Cnnm2, Metal transporter CNNM2, Mus musculus

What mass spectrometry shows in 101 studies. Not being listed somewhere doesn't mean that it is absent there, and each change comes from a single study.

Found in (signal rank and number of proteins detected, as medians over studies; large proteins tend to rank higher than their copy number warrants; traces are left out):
* T-cell blasts: rank 510 of 4100 (1 study)
* quadriceps muscle: rank 1100 of 4000 (1 study)
* primary neurons: rank 1800 of 9200 (1 study)
* MIN6 cells: rank 2600 of 8300 (1 study)
* hypothalamus: rank 2600 of 6700 (4 studies, 1500 to 3100)
* cortical neurons: rank 3000 of 8600 (1 study)
* thalamus: rank 3200 of 8800 (1 study)
* kidney tubules: rank 2800 of 6100 (2 studies, 2600 to 3100)
* cerebral cortex: rank 3100 of 6800 (6 studies, 2300 to 4400)
* brain: rank 3300 of 6900 (14 studies, middle half 2800 to 3900)
* hippocampal neurons: rank 3500 of 8000 (1 study)
* hippocampus: rank 3100 of 5900 (12 studies, middle half 2700 to 3800)
* gonadal white adipocytes: rank 3700 of 7600 (1 study)
* prefrontal cortex: rank 3400 of 6300 (2 studies, 2600 to 4200)
* cerebellum: rank 3500 of 6600 (5 studies, 2900 to 4500)
* nucleus pulposus: rank 2900 of 4300 (1 study)
* glomerulus: rank 3500 of 6200 (4 studies, 1700 to 4100)
* embryonic stem cells: rank 3600 of 6200 (12 studies, middle half 3200 to 4000)
* striatum: rank 3700 of 6500 (5 studies, 3000 to 4500)
* adipose tissue: rank 3800 of 6500 (1 study)
* kidney: rank 3800 of 6700 (8 studies, middle half 3700 to 4100)
* brown adipose tissue: rank 3800 of 6100 (3 studies, 2900 to 5000)
* pancreatic islets: rank 4500 of 8500 (2 studies, 3700 to 5400)
* kidney glomerulus: rank 4800 of 8800 (1 study)
* subcutaneous adipose tissue: rank 4800 of 8700 (1 study)
* retina: rank 4400 of 7500 (2 studies, 3500 to 5300)
* mIMCD3 cells: rank 3800 of 5500 (1 study)
* visceral adipose tissue: rank 4900 of 8700 (1 study)
* liver: rank 5400 of 11000 (1 study)
* forebrain: rank 4600 of 7600 (1 study)
* sciatic nerve: rank 4500 of 6800 (2 studies, 4300 to 4600)
* dorsal root ganglion: rank 4400 of 6600 (2 studies, 3700 to 5200)
* thoracic aorta: rank 5000 of 7900 (1 study)
* glomeruli: rank 5700 of 9700 (1 study)
* brain endothelial cells: rank 5000 of 7200 (1 study)

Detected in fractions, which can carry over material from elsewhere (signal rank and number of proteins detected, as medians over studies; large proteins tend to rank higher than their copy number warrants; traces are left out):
* T-cell blasts, T-cell immunological synaptosomes: rank 410 of 3300 (1 study)
* embryonic stem cells, cell surface: rank 270 of 1000 (1 study)
* T-cell blasts, exosomes: rank 720 of 3100 (1 study)
* cerebral cortex, synaptoneurosomes: rank 2000 of 8600 (1 study)

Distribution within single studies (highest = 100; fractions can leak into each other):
* brain 100, kidney 83, liver 41
* dorsal spinal cord 100, sciatic nerve 75, dorsal root ganglion 43

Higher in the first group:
* EpCAM+ colonic epithelial cells sorted from distal colon of C57BL/6 mice; wild-type C. rodentium-attached cells (6 dpi) vs uninfected: 1.9x (n=3)
* EpCAM+ colonic epithelial cells sorted from distal colon of C57BL/6 mice; CRM12 C. rodentium-attached cells (6 dpi) vs uninfected: 1.8x (n=3)
* hippocampus of adult mice; type 2 diabetes (DMSO vehicle) vs healthy control: quantified only in diabetic DMSO (n=4)
* inguinal white adipose tissue of adult male C57BL/6J mice; high-fat diet-induced obesity vs chow-fed control: 2.1x (n=5)
* kidney of 21-month-old male C57BL/6J mice; young plasma sEV injection vs PBS injection: 1.3x (n=4)
* kidney of C57BL/6J mice; 4 weeks vs 1 week of age: 2.4x (n=10)
* Lin-negative leukemia stem cells sorted from spleens of leukemic mice; Slc6a6 (TauT) knockout vs wild type: 1.6x (n=5)
* synaptic membrane fraction from striatum of mice; glutamatergic neuron-specific Fbxo7 knockout vs wild type: 1.5x (n=3)

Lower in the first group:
* interscapular brown adipose tissue of mice; high-fat diet vs normal chow diet: 1.4x (n=4)
* kidney of adult male C57BL/6 mice; sepsis-associated acute kidney injury vs sepsis without kidney injury, both 24 h after LPS: 1.9x (n=6)
* pancreas of mice; cerulein-induced acute pancreatitis vs sham: 1.6x (n=6)
* sorted male germ cells from mouse testis; early pachytene vs zygotene spermatocytes: 2.3x (n=3)

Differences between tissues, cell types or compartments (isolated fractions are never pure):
* Mus musculus; dorsal spinal cord vs dorsal root ganglia: 2.3x higher (n=6)
* Mus musculus; liver vs brain: 2.5x lower (n=2)
* Mus musculus T-cell blasts; TIS vs parental cell lysate: 1.7x higher (n=3)
* Mus musculus T-cell blasts; exosomes vs parental cell lysate: 1.6x higher (n=3)

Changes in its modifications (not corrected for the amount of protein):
* T824 phosphorylation (Q3TWN3): cultured hippocampal neurons from mouse embryos (DIV21); high KCl (56 mM, 5 min) vs low KCl (5.6 mM, 5 min): 2.5x lower (n=4)
* T824 phosphorylation (Q3TWN3): hippocampus of 4-week-old mice; TrkC D240A;D242A knock-in vs wild type: 1.4x higher (n=4)